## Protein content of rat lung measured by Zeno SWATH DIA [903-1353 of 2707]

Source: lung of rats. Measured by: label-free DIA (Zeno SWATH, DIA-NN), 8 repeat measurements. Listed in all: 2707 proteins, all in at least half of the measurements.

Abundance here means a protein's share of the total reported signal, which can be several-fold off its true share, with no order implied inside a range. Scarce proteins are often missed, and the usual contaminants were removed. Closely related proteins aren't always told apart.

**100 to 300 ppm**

| gene name | protein name |
| --- | --- |
| Aars1 | Alanine--tRNA ligase, cytoplasmic |
| Abi1 | Abl interactor 1 |
| Acaa1a | 3-ketoacyl-CoA thiolase A, peroxisomal |
| Acadvl | Very long-chain specific acyl-CoA dehydrogenase, mitochondrial |
| Acsf2 | Medium-chain acyl-CoA ligase ACSF2, mitochondrial |
| Acsl1 | Long-chain-fatty-acid--CoA ligase 1 |
| Acy1a | Aminoacylase-1A |
| Adam10 | Disintegrin and metalloproteinase domain-containing protein 10 |
| Adi1 | Acireductone dioxygenase |
| Aga | N(4)-(Beta-N-acetylglucosaminyl)-L-asparaginase |
| Agfg1 | Arf-GAP domain and FG repeat-containing protein 1 |
| Agt | Angiotensinogen |
| Ahcyl1 | S-adenosylhomocysteine hydrolase-like protein 1 |
| Aif1 | Allograft inflammatory factor 1 |
| Akr1e2 | 1,5-anhydro-D-fructose reductase |
| Aldh3a2 | Aldehyde dehydrogenase family 3 member A2 |
| Ambp | Protein AMBP |
| Anp32e | Acidic leucine-rich nuclear phosphoprotein 32 family member E |
| Ap1m1 | AP-1 complex subunit mu-1 |
| Apeh | Acylamino-acid-releasing enzyme |
| Apex1 | DNA repair nuclease/redox regulator APEX1 |
| Apmap | Adipocyte plasma membrane-associated protein |
| Apob | Apolipoprotein B-100 |
| Arhgap17 | Rho GTPase-activating protein 17 |
| Arhgef7 | Rho guanine nucleotide exchange factor 7 |
| Arl1 | ADP-ribosylation factor-like protein 1 |
| Arpc5l | Actin-related protein 2/3 complex subunit 5-like protein |
| Arpp19 | cAMP-regulated phosphoprotein 19 |
| Asah1 | Acid ceramidase |
| Ass1 | Argininosuccinate synthase |
| Atp1b3 | Sodium/potassium-transporting ATPase subunit beta-3 |
| Atp6v1b2 | V-type proton ATPase subunit B, brain isoform |
| Atp6v1e1 | V-type proton ATPase subunit E 1 |
| Bag6 | Large proline-rich protein BAG6 |
| Bcat2 | Branched-chain-amino-acid aminotransferase, mitochondrial |
| Blvra | Biliverdin reductase A |
| Bst1 | ADP-ribosyl cyclase/cyclic ADP-ribose hydrolase 2 |
| Bzw1 | eIF5-mimic protein 2 |
| Cacna1s | Voltage-dependent L-type calcium channel subunit alpha-1S |
| Cacybp | Calcyclin-binding protein |
| Calcrl | Calcitonin gene-related peptide type 1 receptor |
| Camk1 | Calcium/calmodulin-dependent protein kinase type 1 |
| Camk2a | Calcium/calmodulin-dependent protein kinase type II subunit alpha |
| Camk2g | Calcium/calmodulin-dependent protein kinase type II subunit gamma |
| Capg | Macrophage-capping protein |
| Capn1 | Calpain-1 catalytic subunit |
| Caprin1 | Caprin-1 |
| Cavin3 | Caveolae-associated protein 3 |
| Ccdc33 | Coiled-coil domain-containing protein 33 |
| Cd2ap | CD2-associated protein |
| Cd38 | ADP-ribosyl cyclase/cyclic ADP-ribose hydrolase 1 |
| Cd44 | CD44 antigen |
| Cd93 | Complement component C1q receptor |
| Cdc42bpb | Serine/threonine-protein kinase MRCK beta |
| Cdh1 | Cadherin-1 |
| Cdipt | CDP-diacylglycerol--inositol 3-phosphatidyltransferase |
| Cdk5 | Cyclin-dependent kinase 5 |
| Cdv3 | Protein CDV3 homolog |
| Ceacam1 | Cell adhesion molecule CEACAM1 |
| Chmp3 | Charged multivesicular body protein 3 |
| Cisd1 | CDGSH iron-sulfur domain-containing protein 1 |
| Col3a1 | Collagen alpha-1(III) chain |
| Colec12 | Collectin-12 |
| Copg1 | Coatomer subunit gamma-1 |
| Cops4 | COP9 signalosome complex subunit 4 |
| Coro7 | Coronin-7 |
| Cpne1 | Copine-1 |
| Cpox | Oxygen-dependent coproporphyrinogen-III oxidase, mitochondrial |
| Creb1 | Cyclic AMP-responsive element-binding protein 1 |
| Csnk2b | Casein kinase II subunit beta |
| Cspg4 | Chondroitin sulfate proteoglycan 4 |
| Cst3 | Cystatin-C |
| Ctbp1 | C-terminal-binding protein 1 |
| Ctsh | Pro-cathepsin H |
| Cttnbp2 | Cortactin-binding protein 2 |
| Cyp2c11 | Cytochrome P450 2C11 |
| Cyth2 | Cytohesin-2 |
| Dbnl | Drebrin-like protein |
| Dctn1 | Dynactin subunit 1 |
| Dek | Protein DEK |
| Dlg1 | Disks large homolog 1 |
| Dmd | Dystrophin |
| Dnaja1 | DnaJ homolog subfamily A member 1 |
| Dnajb11 | DnaJ homolog subfamily B member 11 |
| Dnajc8 | DnaJ homolog subfamily C member 8 |
| Dnm1l | Dynamin-1-like protein |
| Dpp7 | Dipeptidyl peptidase 2 |
| Dpy30 | Protein dpy-30 homolog |
| Dync1li1 | Cytoplasmic dynein 1 light intermediate chain 1 |
| Dync1li2 | Cytoplasmic dynein 1 light intermediate chain 2 |
| Dynlrb1 | Dynein light chain roadblock-type 1 |
| Ece1 | Endothelin-converting enzyme 1 |
| Ecm1 | Extracellular matrix protein 1 |
| Eif3b | Eukaryotic translation initiation factor 3 subunit B |
| Eif3d | Eukaryotic translation initiation factor 3 subunit D |
| Eif3e | Eukaryotic translation initiation factor 3 subunit E |
| Eif3h | Eukaryotic translation initiation factor 3 subunit H |
| Eif3i | Eukaryotic translation initiation factor 3 subunit I |
| Eif3j | Eukaryotic translation initiation factor 3 subunit J |
| Eif5 | Eukaryotic translation initiation factor 5 |
| Emd | Emerin |
| Erap1 | Endoplasmic reticulum aminopeptidase 1 |
| Erlin2 | Erlin-2 |
| Esam | Endothelial cell-selective adhesion molecule |
| Exoc4 | Exocyst complex component 4 |
| Fam162a | Protein FAM162A |
| Fdps | Farnesyl pyrophosphate synthase |
| Fkbp4 | Peptidyl-prolyl cis-trans isomerase FKBP4 |
| Fkbp9 | Peptidyl-prolyl cis-trans isomerase FKBP9 |
| Flot1 | Flotillin-1 |
| Fmo3 | Flavin-containing monooxygenase 3 |
| Fth1 | Ferritin heavy chain |
| Fxr1 | RNA-binding protein FXR1 |
| Galk2 | N-acetylgalactosamine kinase |
| Gclm | Glutamate--cysteine ligase regulatory subunit |
| Git1 | ARF GTPase-activating protein GIT1 |
| Glg1 | Golgi apparatus protein 1 |
| Gmps | GMP synthase [glutamine-hydrolyzing] |
| Gna13 | Guanine nucleotide-binding protein subunit alpha-13 |
| Gnai3 | Guanine nucleotide-binding protein G(i) subunit alpha-3 |
| Gnao1 | Guanine nucleotide-binding protein G(o) subunit alpha |
| Got1 | Aspartate aminotransferase, cytoplasmic |
| Gpd2 | Glycerol-3-phosphate dehydrogenase, mitochondrial |
| Gps1 | COP9 signalosome complex subunit 1 |
| Gsr | Glutathione reductase |
| Gsto1 | Glutathione S-transferase omega-1 |
| Gys2 | Glycogen [starch] synthase, liver |
| Hck | Tyrosine-protein kinase HCK |
| Hdac1 | Histone deacetylase 1 |
| Hdgfl3 | Hepatoma-derived growth factor-related protein 3 |
| Herc4 | Probable E3 ubiquitin-protein ligase HERC4 |
| Hmgcs2 | Hydroxymethylglutaryl-CoA synthase, mitochondrial |
| Hmgn5 | High mobility group nucleosome-binding domain-containing protein 5 |
| Hsd17b11 | Estradiol 17-beta-dehydrogenase 11 |
| Hsd17b12 | Very-long-chain 3-oxoacyl-CoA reductase |
| Hsph1 | Heat shock protein 105 kDa |
| Idh3a | Isocitrate dehydrogenase [NAD] subunit alpha, mitochondrial |
| Idh3B | Isocitrate dehydrogenase [NAD] subunit beta, mitochondrial |
| Idh3g | Isocitrate dehydrogenase [NAD] subunit gamma 1, mitochondrial |
| Ilf3 | Interleukin enhancer-binding factor 3 |
| Inpp5d | Phosphatidylinositol 3,4,5-trisphosphate 5-phosphatase 1 |
| Ist1 | IST1 homolog |
| Isyna1 | Inositol-3-phosphate synthase 1 |
| Kalrn | Kalirin |
| Klc1 | Kinesin light chain 1 |
| Kras | GTPase KRas |
| Lamtor1 | Ragulator complex protein LAMTOR1 |
| Lbr | Delta(14)-sterol reductase LBR |
| Lima1 | LIM domain and actin-binding protein 1 |
| Lonp1 | Lon protease homolog, mitochondrial |
| Lpcat3 | Lysophospholipid acyltransferase 5 |
| Lss | Lanosterol synthase |
| Lypla2 | Acyl-protein thioesterase 2 |
| Lzic | Protein LZIC |
| Magi2 | Membrane-associated guanylate kinase, WW and PDZ domain-containing protein 2 |
| Magoh | Protein mago nashi homolog |
| Manf | Mesencephalic astrocyte-derived neurotrophic factor |
| Map1lc3a | Microtubule-associated protein 1 light chain 3 alpha |
| Mapre2 | Microtubule-associated protein RP/EB family member 2 |
| Mapt | Microtubule-associated protein tau |
| Matr3 | Matrin-3 |
| Mcpt8 | Mast cell protease 8 |
| Mecp2 | Methyl-CpG-binding protein 2 |
| Mfge8 | Lactadherin |
| Mgp | Matrix Gla protein |
| Mlec | Malectin |
| Mme | Neprilysin |
| Mob1a | MOB kinase activator 1A |
| Mogs | Mannosyl-oligosaccharide glucosidase |
| Mpc2 | Mitochondrial pyruvate carrier 2 |
| Mthfd1 | C-1-tetrahydrofolate synthase, cytoplasmic |
| Naaa | N-acylethanolamine-hydrolyzing acid amidase |
| Nap1l4 | Nucleosome assembly protein 1-like 4 |
| Napa | Alpha-soluble NSF attachment protein |
| Ncald | Neurocalcin-delta |
| Nckap1 | Nck-associated protein 1 |
| Ndufs1 | NADH-ubiquinone oxidoreductase 75 kDa subunit, mitochondrial |
| Ndufs4 | NADH dehydrogenase [ubiquinone] iron-sulfur protein 4, mitochondrial |
| Nherf1 | Na(+)/H(+) exchange regulatory cofactor NHE-RF1 |
| Niban1 | Protein Niban 1 |
| Nit2 | Omega-amidase NIT2 |
| Nsf | Vesicle-fusing ATPase |
| Nudt21 | Cleavage and polyadenylation specificity factor subunit 5 |
| Nudt4 | Diphosphoinositol polyphosphate phosphohydrolase 2 |
| Nup85 | Nuclear pore complex protein Nup85 |
| Olfml1 | Olfactomedin-like protein 1 |
| Olfml3 | Olfactomedin-like protein 3 |
| Oxct1 | Succinyl-CoA:3-ketoacid coenzyme A transferase 1, mitochondrial |
| P02761 | Major urinary protein |
| P20762 | Ig gamma-2C chain C region |
| Pabpn1l | Embryonic polyadenylate-binding protein 2 |
| Pafah2 | Platelet-activating factor acetylhydrolase 2, cytoplasmic |
| Paics | Bifunctional phosphoribosylaminoimidazole carboxylase/phosphoribosylaminoimidazole succinocarboxamide synthetase |
| Palm | Paralemmin-1 |
| Pcna | Proliferating cell nuclear antigen |
| Pdap1 | 28 kDa heat- and acid-stable phosphoprotein |
| Pdcd10 | Programmed cell death protein 10 |
| Pdlim5 | PDZ and LIM domain protein 5 |
| Pds5b | Sister chromatid cohesion protein PDS5 homolog B |
| Pepd | Xaa-Pro dipeptidase |
| Pfdn2 | Prefoldin subunit 2 |
| Pfkl | ATP-dependent 6-phosphofructokinase, liver type |
| Pgm1 | Phosphoglucomutase-1 |
| Phyhipl | Phytanoyl-CoA hydroxylase-interacting protein-like |
| Pi4ka | Phosphatidylinositol 4-kinase alpha |
| Picalm | Phosphatidylinositol-binding clathrin assembly protein |
| Pitpnb | Phosphatidylinositol transfer protein beta isoform |
| Plaa | Phospholipase A-2-activating protein |
| Pno1 | RNA-binding protein PNO1 |
| Pon1 | Serum paraoxonase/arylesterase 1 |
| Ppp1r7 | Protein phosphatase 1 regulatory subunit 7 |
| Prep | Prolyl endopeptidase |
| Prkar2b | cAMP-dependent protein kinase type II-beta regulatory subunit |
| Prkcd | Protein kinase C delta type |
| Prmt1 | Protein arginine N-methyltransferase 1 |
| Prxl2a | Peroxiredoxin-like 2A |
| Psmb5 | Proteasome subunit beta type-5 |
| Psmb6 | Proteasome subunit beta type-6 |
| Psmd1 | 26S proteasome non-ATPase regulatory subunit 1 |
| Psmd9 | 26S proteasome non-ATPase regulatory subunit 9 |
| Psmf1 | Proteasome inhibitor PI31 subunit |
| Ptgis | Prostacyclin synthase |
| Ptgr2 | Prostaglandin reductase 2 |
| Ptpn6 | Tyrosine-protein phosphatase non-receptor type 6 |
| Ptprs | Receptor-type tyrosine-protein phosphatase S |
| Puf60 | Poly(U)-binding-splicing factor PUF60 |
| Pxn | Paxillin |
| Pygl | Glycogen phosphorylase, liver form |
| Qars1 | Glutamine--tRNA ligase |
| Qdpr | Dihydropteridine reductase |
| Rab27a | Ras-related protein Rab-27A |
| Rab3c | Ras-related protein Rab-3C |
| Ralb | Ras-related protein Ral-B |
| Ralgapa1 | Ral GTPase-activating protein subunit alpha-1 |
| Rap2b | Ras-related protein Rap-2b |
| Rbbp9 | Serine hydrolase RBBP9 |
| Rbm8a | RNA-binding protein 8A |
| Rgcc | Regulator of cell cycle RGCC |
| Rgs12 | Regulator of G-protein signaling 12 |
| Rheb | GTP-binding protein Rheb |
| Rida | 2-iminobutanoate/2-iminopropanoate deaminase |
| Rnpep | Aminopeptidase B |
| Rock2 | Rho-associated protein kinase 2 |
| Rpl18a | Large ribosomal subunit protein eL20 |
| Rpl28 | Large ribosomal subunit protein eL28 |
| Rplp1 | Large ribosomal subunit protein P1 |
| Rps15 | Small ribosomal subunit protein uS19 |
| Rps24 | Small ribosomal subunit protein eS24 |
| Rps27l | Small ribosomal subunit protein eS27-like |
| Rps29 | Small ribosomal subunit protein uS14 |
| Rps6ka1 | Ribosomal protein S6 kinase alpha-1 |
| Rtn3 | Reticulon-3 |
| Ryr1 | Ryanodine receptor 1 |
| Ryr2 | Ryanodine receptor 2 |
| Sae1 | SUMO-activating enzyme subunit 1 |
| Sarg | Specifically androgen-regulated gene protein |
| Sbds | Ribosome maturation protein SBDS |
| Scpep1 | Retinoid-inducible serine carboxypeptidase |
| Sec11a | Signal peptidase complex catalytic subunit SEC11A |
| Sec13 | Protein SEC13 homolog |
| Septin8 | Septin-8 |
| Serpina3m | Serine protease inhibitor A3M |
| Serpinb1a | Leukocyte elastase inhibitor A |
| Sfxn3 | Sideroflexin-3 |
| Slc19a1 | Reduced folate transporter |
| Slc25a1 | Tricarboxylate transport protein, mitochondrial |
| Slk | STE20-like serine/threonine-protein kinase |
| Smc1a | Structural maintenance of chromosomes protein 1A |
| Snap23 | Synaptosomal-associated protein 23 |
| Snrnp200 | U5 small nuclear ribonucleoprotein 200 kDa helicase |
| Snx5 | Sorting nexin-5 |
| Sort1 | Sortilin |
| Ssr4 | Translocon-associated protein subunit delta |
| Strap | Serine-threonine kinase receptor-associated protein |
| Stx12 | Syntaxin-12 |
| Sugt1 | Protein SGT1 homolog |
| Tars1 | Threonine--tRNA ligase 1, cytoplasmic |
| Tecr | Very-long-chain enoyl-CoA reductase |
| Tes | Testin |
| Timm13 | Mitochondrial import inner membrane translocase subunit Tim13 |
| Tm9sf4 | Transmembrane 9 superfamily member 4 |
| Tmed5 | Transmembrane emp24 domain-containing protein 5 |
| Top2a | DNA topoisomerase 2-alpha |
| Tor1aip1 | Torsin-1A-interacting protein 1 |
| Tpd52l2 | Tumor protein D54 |
| Tubb2b | Tubulin beta-2B chain |
| Uggt1 | UDP-glucose:glycoprotein glucosyltransferase 1 |
| Uqcrfs1 | Cytochrome b-c1 complex subunit Rieske, mitochondrial |
| Uqcrq | Cytochrome b-c1 complex subunit 8 |
| Uso1 | General vesicular transport factor p115 |
| Usp2 | Ubiquitin carboxyl-terminal hydrolase 2 |
| Usp7 | Ubiquitin carboxyl-terminal hydrolase 7 |
| Vars1 | Valine--tRNA ligase |
| Vps29 | Vacuolar protein sorting-associated protein 29 |
| Vps36 | Vacuolar protein-sorting-associated protein 36 |
| Vsnl1 | Visinin-like protein 1 |
| Yars1 | Tyrosine--tRNA ligase, cytoplasmic |
| Yes1 | Tyrosine-protein kinase Yes |
| Ykt6 | Synaptobrevin homolog YKT6 |

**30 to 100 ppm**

| symbol | protein |
| --- | --- |
| Abcb6 | ATP-binding cassette sub-family B member 6 |
| Abcd3 | ATP-binding cassette sub-family D member 3 |
| Abcf1 | ATP-binding cassette sub-family F member 1 |
| Acads | Short-chain specific acyl-CoA dehydrogenase, mitochondrial |
| Afdn | Afadin |
| Agrn | Agrin |
| Aip | AH receptor-interacting protein |
| Akr7a2 | Aflatoxin B1 aldehyde reductase member 2 |
| Aldh4a1 | Delta-1-pyrroline-5-carboxylate dehydrogenase, mitochondrial |
| Alpl | Alkaline phosphatase, tissue-nonspecific isozyme |
| App | Amyloid-beta precursor protein |
| Arfip1 | Arfaptin-1 |
| Arhgef1 | Rho guanine nucleotide exchange factor 1 |
| Arl2 | ADP-ribosylation factor-like protein 2 |
| Arl3 | ADP-ribosylation factor-like protein 3 |
| Atl3 | Atlastin-3 |
| Atp1a2 | Sodium/potassium-transporting ATPase subunit alpha-2 |
| Atp5mk | ATP synthase F(0) complex subunit k, mitochondrial |
| Atp6v1f | V-type proton ATPase subunit F |
| Auh | Methylglutaconyl-CoA hydratase, mitochondrial |
| Casp1 | Caspase-1 |
| Casp8 | Caspase-8 |
| Cc2d1a | Coiled-coil and C2 domain-containing protein 1A |
| Cdc42ep1 | Cdc42 effector protein 1 |
| Cirbp | Cold-inducible RNA-binding protein |
| Clec2d11 | C-type lectin domain family 2 member D11 |
| Clip1 | CAP-Gly domain-containing linker protein 1 |
| Cmas | N-acylneuraminate cytidylyltransferase |
| Cnbp | CCHC-type zinc finger nucleic acid binding protein |
| Cops2 | COP9 signalosome complex subunit 2 |
| Cops8 | COP9 signalosome complex subunit 8 |
| Creld2 | Protein disulfide isomerase Creld2 |
| Csnk1a1 | Casein kinase I isoform alpha |
| Csnk2a1 | Casein kinase II subunit alpha |
| Cth | Cystathionine gamma-lyase |
| Ctnnbl1 | Beta-catenin-like protein 1 |
| Ctsz | Cathepsin Z |
| Cul3 | Cullin-3 |
| Cul5 | Cullin-5 |
| Cxadr | Coxsackievirus and adenovirus receptor homolog |
| Cygb | Cytoglobin |
| Cyp11a1 | Cholesterol side-chain cleavage enzyme, mitochondrial |
| Czib | CXXC motif containing zinc binding protein |
| Dab2 | Disabled homolog 2 |
| Dkc1 | H/ACA ribonucleoprotein complex subunit DKC1 |
| Dlgap4 | Disks large-associated protein 4 |
| Dnaja2 | DnaJ homolog subfamily A member 2 |
| Dnajc3 | DnaJ homolog subfamily C member 3 |
| Dnm3 | Dynamin-3 |
| Drap1 | Dr1-associated corepressor |
| Echdc1 | Ethylmalonyl-CoA decarboxylase |
| Eif3g | Eukaryotic translation initiation factor 3 subunit G |
| Epn2 | Epsin-2 |
| Ermp1 | Endoplasmic reticulum metallopeptidase 1 |
| Fabp4 | Fatty acid-binding protein, adipocyte |
| Fbxo6 | F-box only protein 6 |
| Fcer1g | High affinity immunoglobulin epsilon receptor subunit gamma |
| Fcho2 | F-BAR domain only protein 2 |
| Gclc | Glutamate--cysteine ligase catalytic subunit |
| Gga3 | ADP-ribosylation factor-binding protein GGA3 |
| Glyr1 | Cytokine-like nuclear factor N-PAC |
| Gna11 | Guanine nucleotide-binding protein subunit alpha-11 |
| Gorasp2 | Golgi reassembly-stacking protein 2 |
| Grm1 | Metabotropic glutamate receptor 1 |
| Gstm5 | Glutathione S-transferase Mu 5 |
| Gstz1 | Maleylacetoacetate isomerase |
| Hagh | Hydroxyacylglutathione hydrolase, mitochondrial |
| Hexb | Beta-hexosaminidase subunit beta |
| Hmga1 | High mobility group protein HMG-I/HMG-Y |
| Homer3 | Homer protein homolog 3 |
| Hras | GTPase HRas |
| Hsdl2 | Hydroxysteroid dehydrogenase-like protein 2 |
| Htra4 | Serine protease HTR4 |
| Il33 | Interleukin-33 |
| Iqsec3 | IQ motif and SEC7 domain-containing protein 3 |
| Itgb3 | Integrin beta-3 |
| Lancl1 | Glutathione S-transferase LANCL1 |
| Lmf2 | Lipase maturation factor 2 |
| Lrrfip2 | Leucine-rich repeat flightless-interacting protein 2 |
| Map6 | Microtubule-associated protein 6 |
| Mesd | LRP chaperone MESD |
| Mob4 | MOB-like protein phocein |
| Myo1e | Unconventional myosin-Ie |
| Myzap | Myocardial zonula adherens protein |
| Nasp | Nuclear autoantigenic sperm protein |
| Nceh1 | Neutral cholesterol ester hydrolase 1 |
| Ndufa10 | NADH dehydrogenase [ubiquinone] 1 alpha subcomplex subunit 10, mitochondrial |
| Necap2 | Adaptin ear-binding coat-associated protein 2 |
| Nme1 | Nucleoside diphosphate kinase A |
| Nmt1 | Glycylpeptide N-tetradecanoyltransferase 1 |
| Nudcd2 | NudC domain-containing protein 2 |
| Nup93 | Nuclear pore complex protein Nup93 |
| Nxf1 | Nuclear RNA export factor 1 |
| O55006 | Protein RoBo-1 |
| Ociad1 | OCIA domain-containing protein 1 |
| Osgep | tRNA N6-adenosine threonylcarbamoyltransferase |
| P20759 | Ig gamma-1 chain C region |
| Pcyox1 | Prenylcysteine oxidase 1 |
| Pdxk | Pyridoxal kinase |
| Pecr | Peroxisomal trans-2-enoyl-CoA reductase |
| Pfkm | ATP-dependent 6-phosphofructokinase, muscle type |
| Pgp | Glycerol-3-phosphate phosphatase |
| Pgrmc2 | Membrane-associated progesterone receptor component 2 |
| Pik3r1 | Phosphatidylinositol 3-kinase regulatory subunit alpha |
| Pir | Pirin |
| Pkn1 | Serine/threonine-protein kinase N1 |
| Plekhf1 | Pleckstrin homology domain-containing family F member 1 |
| Ppm1g | Protein phosphatase 1G |
| Ppp1cc | Serine/threonine-protein phosphatase PP1-gamma catalytic subunit |
| Ppp1r9b | Neurabin-2 |
| Ppp2r2a | Serine/threonine-protein phosphatase 2A 55 kDa regulatory subunit B alpha isoform |
| Ppp3r1 | Calcineurin subunit B type 1 |
| Ptpmt1 | Phosphatidylglycerophosphatase and protein-tyrosine phosphatase 1 |
| Ptpn11 | Tyrosine-protein phosphatase non-receptor type 11 |
| Q5U2Q3 | Ester hydrolase C11orf54 homolog |
| Rab1b | Ras-related protein Rab-1B |
| Rab34 | Ras-related protein Rab-34 |
| Rabif | Guanine nucleotide exchange factor MSS4 |
| Rai14 | Ankycorbin |
| Rbp4 | Retinol-binding protein 4 |
| Rcn2 | Reticulocalbin-2 |
| Rcn3 | Reticulocalbin-3 |
| Rnps1 | RNA-binding protein with serine-rich domain 1 |
| Sacm1l | Phosphatidylinositol-3-phosphatase SAC1 |
| Sccpdh | Saccharopine dehydrogenase-like oxidoreductase |
| Sec61a1 | Protein transport protein Sec61 subunit alpha isoform 1 |
| Serpind1 | Heparin cofactor 2 |
| Sgta | Small glutamine-rich tetratricopeptide repeat-containing protein alpha |
| Shank3 | SH3 and multiple ankyrin repeat domains protein 3 |
| Slc25a20 | Mitochondrial carnitine/acylcarnitine carrier protein |
| Snx27 | Sorting nexin-27 |
| Sord | Sorbitol dehydrogenase |
| Spata20 | Spermatogenesis-associated protein 20 |
| Spon1 | Spondin-1 |
| Src | Proto-oncogene tyrosine-protein kinase Src |
| Ssbp1 | Single-stranded DNA-binding protein, mitochondrial |
| Stat3 | Signal transducer and activator of transcription 3 |
| Sumo1 | Small ubiquitin-related modifier 1 |
| Tcea1 | Transcription elongation factor A protein 1 |
| Thop1 | Thimet oligopeptidase |
| Tmsb4x | Thymosin beta-4 |
| Tomm40 | Mitochondrial import receptor subunit TOM40 homolog |
| Tp53i11 | Tumor protein p53-inducible protein 11 |
| Tsg101 | Tumor susceptibility gene 101 protein |
| Ubqln1 | Ubiquilin-1 |
| Ugt1a6 | UDP-glucuronosyltransferase 1A6 |
| Ugt2b1 | UDP-glucuronosyltransferase 2B1 |
| Uqcrh | Cytochrome b-c1 complex subunit 6, mitochondrial |
| Vps33b | Vacuolar protein sorting-associated protein 33B |
| Wasl | Actin nucleation-promoting factor WASL |
| Wnk1 | Serine/threonine-protein kinase WNK1 |
| Xpnpep1 | Xaa-Pro aminopeptidase 1 |